== Ripor2 Rho family-interacting cell polarization regulator 2 in Mus musculus ==

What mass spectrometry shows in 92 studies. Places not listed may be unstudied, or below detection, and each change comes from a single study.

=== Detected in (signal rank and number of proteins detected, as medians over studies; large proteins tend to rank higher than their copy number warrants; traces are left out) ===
* calvaria  rank 620 of 4600 (1 study)
* forearm bone  rank 760 of 6400 (1 study)
* pelvis  rank 870 of 6100 (1 study)
* femur  rank 900 of 6200 (1 study)
* naive CD4+ T cells  rank 670 of 3500 (4 studies, 420 to 1600)
* B cells  rank 910 of 6000 (3 studies, 900 to 2500)
* subcutaneous white adipose tissue  rank 1000 of 6900 (2 studies, 140 to 1900)
* naive CD8+ T cells  rank 1000 of 4700 (2 studies, 810 to 1300)
* CD4+ T cells  rank 1200 of 6600 (8 studies, middle half 1000 to 2200)
* spleen T cells  rank 890 of 3300 (1 study)
* blood basophils  rank 940 of 3700 (1 study)
* spleen B cells  rank 1300 of 5900 (2 studies, 1100 to 1400)
* blood myeloid cells  rank 1400 of 6000 (1 study)
* bone marrow neutrophils  rank 1300 of 4000 (3 studies, 750 to 2000)
* CD8+ T cells  rank 1700 of 6700 (6 studies, 790 to 3300)
* T cells  rank 1800 of 6100 (3 studies, 1600 to 4300)
* lung neutrophils  rank 1500 of 4000 (2 studies, 1400 to 1600)
* activated CD4+ T cells  rank 1700 of 4600 (2 studies, 1600 to 1700)
* activated splenocytes  rank 1700 of 5000 (1 study)
* peritoneal exudate cells  rank 2000 of 4700 (1 study)
* activated B cells  rank 2700 of 7800 (2 studies, 1600 to 3700)
* bone marrow inflammatory monocytes  rank 2500 of 6700 (1 study)
* peritoneal mast cells  rank 2100 of 4700 (1 study)
* synovial fluid cells  rank 1800 of 3100 (1 study)
* induced regulatory T cells  rank 2000 of 3800 (1 study)
* spleen  rank 3000 of 7800 (8 studies, middle half 2000 to 3900)
* leukemia stem cells  rank 2800 of 6100 (2 studies, 1000 to 4600)
* bone marrow  rank 3100 of 6200 (3 studies, 1700 to 3700)
* bone marrow monocytes  rank 2500 of 4100 (1 study)
* striatum  rank 3700 of 8800 (1 study)
* natural killer cells  rank 2800 of 4600 (1 study)
* marginal zone B cells  rank 2900 of 4900 (1 study)
* splenic marginal zone B cells  rank 2900 of 4900 (1 study)
* lymph node T cells  rank 3500 of 7000 (1 study)
* embryonic fibroblasts  rank 3500 of 6800 (3 studies, 1200 to 4800)
* blood progenitor cells  rank 3900 of 8300 (1 study)
* astrocytes  rank 3400 of 6200 (1 study)
* bone marrow pro/pre-B cells  rank 2900 of 4200 (1 study)
* AML cells  rank 3400 of 5600 (1 study)
* cortical neurons  rank 4400 of 8600 (1 study)
* thymus  rank 4700 of 7900 (2 studies, 4500 to 4900)
* brain  rank 4800 of 8000 (4 studies, 500 to 5800)
* cerebral cortex  rank 5300 of 8600 (1 study)
* hippocampus  rank 5000 of 7300 (3 studies, 4600 to 5700)
* spinal cord macrophages  rank 5400 of 8400 (1 study)
* thalamus  rank 6100 of 8800 (1 study)
* glomeruli  rank 6800 of 9700 (1 study)

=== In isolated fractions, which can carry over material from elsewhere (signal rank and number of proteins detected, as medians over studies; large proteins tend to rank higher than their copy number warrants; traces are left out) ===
* bone marrow neutrophils, neutrophil extracellular traps  rank 980 of 4600 (1 study)
* T-cell blasts, T-cell immunological synaptosomes  rank 860 of 3300 (1 study)

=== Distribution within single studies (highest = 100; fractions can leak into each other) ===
* spleen 100, thymus 26

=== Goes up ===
* Eif4a1 knockout vs wild type, in splenic B cells from Cd23-cre mice activated for 24 h on CD40L-expressing feeder cells with IL-4: 1.6-fold (n=3)
* MYCi361 vs untreated, both activated, in primary B cells from mouse lymph nodes: 1.7-fold (n=3)
* leukemia with heterozygous mutant IL7R vs control pro/pre-B cells, in sorted CD45-intermediate B220-intermediate IgM-negative pro- and pre-B cell precursors from bone marrow of mice: 2.5-fold (n=3)
* PD184352 (2 uM) vs no inhibitor, both GP33-stimulated for 24 h, in CD8 T cells sorted from lymph nodes of P14 TCR-transgenic mice after in vitro peptide stimulation: 3.1-fold (n=3)
* day 4 neutrophils vs day 0 progenitors, control cells, in neutrophils differentiated from mouse Hoxb8 cells for 4 days vs mouse Hoxb8 cell-derived progenitors, before differentiation: 3.1-fold (n=3)
* bleomycin (21 days) vs PBS, in wild type, in lung of adult C57BL/6J mice: 2.6-fold (n=3)
* 4 weeks vs 1 week of age, in spleen of C57BL/6J mice: 3-fold (n=10)

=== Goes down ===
* LPS + IL-4 stimulation vs naive, in primary B cells from mouse lymph nodes, activated in culture: 2.9-fold (n=3)
* activated vs naive, in primary B cells from mouse lymph nodes: 7.4-fold (n=3)
* LPS and IL-4 (24 h) vs naive, in CD19+ B cells sorted from lymph nodes of adult C57BL/6 mice: 2.2-fold (n=3)
* anti-CD40 (40 h) vs naive, in B cells purified from lymph nodes of adult C57BL/6 mice: 1.6-fold (n=3)
* anti-CD40 + IL-4 (40 h) vs naive, in B cells purified from lymph nodes of adult C57BL/6 mice: 4.7-fold (n=3)
* anti-IgM (40 h) vs naive, in B cells purified from lymph nodes of adult C57BL/6 mice: 6-fold (n=3)
* anti-IgM + anti-CD40 (40 h) vs naive, in B cells purified from lymph nodes of adult C57BL/6 mice: 13-fold (n=3); this study has 2 more such comparisons
* Compound 27 Elovl1 inhibitor (7 days) vs vehicle, in membrane fraction of bone marrow cells from INR leukemic mice co-cultured with bone marrow endothelial cells: 1.9-fold (n=3)
* CD3/CD28 activation for 24 h vs non-stimulated, empty vector, in primary CD4+ T cells from mice transduced with an empty vector: 5.8-fold (n=4)
* CD3/CD28 activation for 48 h vs non-stimulated, empty vector, in primary CD4+ T cells from mice transduced with an empty vector: 10-fold (n=4)
* CD3/CD28 stimulation for 48 h vs not stimulated, Foxk1 knockout, in CD8+ T cells from wild-type mice: 10-fold (n=4)
* 4.5 h anti-CD3 restimulation vs IL-2 only, wild type, in in vitro activated cytotoxic T lymphocytes from mouse, maintained in IL-2: 1.8-fold (n=4)
* Adh5 knockout vs wild type, both bleomycin-treated, in lung of adult C57BL/6J mice: 2.1-fold (n=3)
* 24 h activation with anti-CD3/CD28 vs resting, young mice, in naive CD4+ T cells purified from spleens of mice: 5-fold (n=3)
* anti-IL-17RA antibody vs vehicle gel, both with imiquimod, in back skin of adult mice: 1.7-fold (n=6)

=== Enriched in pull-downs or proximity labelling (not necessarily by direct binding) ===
* CD3ζ-OST pull-down vs untagged control, both stimulated with N4 for 30 s, in Strep-Tactin pull-downs from short-term expanded OT-I CD8+ T cells of mice: 5.1-fold (n=3)

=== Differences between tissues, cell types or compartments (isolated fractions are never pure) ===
* pDC vs cDC1, in Mus musculus: 2.8-fold higher (n=4)
* thymus vs spleen, in Mus musculus: 4.4-fold lower (n=3)

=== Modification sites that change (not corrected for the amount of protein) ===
* S366 phosphorylation (Q80U16): JAK2 V617F vs wild-type JAK2, both untreated, in mouse Ba/F3 pro-B cells expressing JAK2: 4.9-fold lower (n=4)
* S366 phosphorylation (Q80U16): ruxolitinib and EPO vs EPO alone, wild-type JAK2, in mouse Ba/F3 pro-B cells expressing JAK2: 2.8-fold lower (n=4)
* S366 phosphorylation (Q80U16): Fgfr2 lacking exon 18 overexpression vs GFP, in mouse NMuMG mammary epithelial cells stably expressing the indicated construct: quantified only in GFP control (n=4)
* S369 phosphorylation (Q80U16): JAK2 V617F vs wild-type JAK2, both untreated, in mouse Ba/F3 pro-B cells expressing JAK2: 3.7-fold lower (n=4)
* S369 phosphorylation (Q80U16): ruxolitinib and EPO vs EPO alone, wild-type JAK2, in mouse Ba/F3 pro-B cells expressing JAK2: 2.3-fold lower (n=4)
* S46 phosphorylation (Q80U16): JAK2 V617F vs wild-type JAK2, both untreated, in mouse Ba/F3 pro-B cells expressing JAK2: 1.6-fold lower (n=4)
* S46 phosphorylation (Q80U16): EPO vs untreated, wild-type JAK2, in mouse Ba/F3 pro-B cells expressing JAK2: 1.5-fold lower (n=4)
* S46 phosphorylation (Q80U16): Ybx1 shRNA knockdown vs non-targeting shRNA, in mouse Ba/F3 pro-B cells expressing JAK2 V617F: 1.6-fold lower (n=4)
* S46 phosphorylation (Q80U16): quizartinib (24 h) vs untreated, in mouse Ba/F3 cells expressing FLT3-ITD with the insertion in the juxtamembrane domain: 1.7-fold higher (n=4)
* S46 phosphorylation (Q80U16): p38a deletion (4-hydroxytamoxifen) vs ethanol vehicle, in mouse mammary tumour cells with a conditional p38a (Mapk14) allele, SILAC-labelled cultures, phosphopeptide-enriched: 1.5-fold lower (n=7)
* S46 phosphorylation (Q80U16): Fgfr2 lacking exon 18 fused to Bicc1 vs full-length Fgfr2 fused to Bicc1, in mouse NMuMG mammary epithelial cells stably expressing the indicated construct: 2.7-fold lower (n=3)
* S508 phosphorylation (Q80U16): MEK inhibitor vs DMSO, in mouse Ba/F3 pro-B cells expressing JAK2 V617F: 1.7-fold higher (n=4)
* S582 phosphorylation (Q80U16): JAK2 V617F vs wild-type JAK2, both untreated, in mouse Ba/F3 pro-B cells expressing JAK2: 1.8-fold higher (n=4)
* S582 phosphorylation (Q80U16): EPO vs untreated, wild-type JAK2, in mouse Ba/F3 pro-B cells expressing JAK2: 1.9-fold higher (n=4)
* S612 phosphorylation (Q80U16): Fgfr2 lacking exon 18 overexpression vs GFP, in mouse NMuMG mammary epithelial cells stably expressing the indicated construct: quantified only in GFP control (n=4)
* S62 phosphorylation (Q80U16): Fgfr2 lacking exon 18 overexpression vs GFP, in mouse NMuMG mammary epithelial cells stably expressing the indicated construct: 2.6-fold lower (n=4)
* S62 phosphorylation (Q80U16): Fgfr2 lacking exon 18 vs full-length Fgfr2, in mouse NMuMG mammary epithelial cells stably expressing the indicated construct: 2.1-fold lower (n=4)
* S62 phosphorylation (Q80U16): Fgfr2 lacking exon 18 fused to Bicc1 vs full-length Fgfr2 fused to Bicc1, in mouse NMuMG mammary epithelial cells stably expressing the indicated construct: 3.4-fold lower (n=3)
* T375 phosphorylation (Q80U16): EPO vs untreated, wild-type JAK2, in mouse Ba/F3 pro-B cells expressing JAK2: 2.2-fold higher (n=4)
* T375 phosphorylation (Q80U16): ruxolitinib and EPO vs EPO alone, wild-type JAK2, in mouse Ba/F3 pro-B cells expressing JAK2: 13-fold lower (n=4)